**Xenopus laevis hdac1-b, Probable histone deacetylase 1-B**

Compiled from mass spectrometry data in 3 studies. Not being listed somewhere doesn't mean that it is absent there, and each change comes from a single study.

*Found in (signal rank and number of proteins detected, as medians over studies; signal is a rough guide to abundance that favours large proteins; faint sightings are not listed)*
- oocytes	rank 2500 of 5100 (1 study)

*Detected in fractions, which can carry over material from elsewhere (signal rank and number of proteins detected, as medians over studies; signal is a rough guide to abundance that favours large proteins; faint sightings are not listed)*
- egg extract, chromatin	rank 41 of 1100 (2 studies, 37 to 45)

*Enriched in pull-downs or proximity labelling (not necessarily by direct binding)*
- antibody pull-downs from Xenopus laevis egg extract | SCAI-N antibody pull-down vs control IgG | 3.3x (n=4)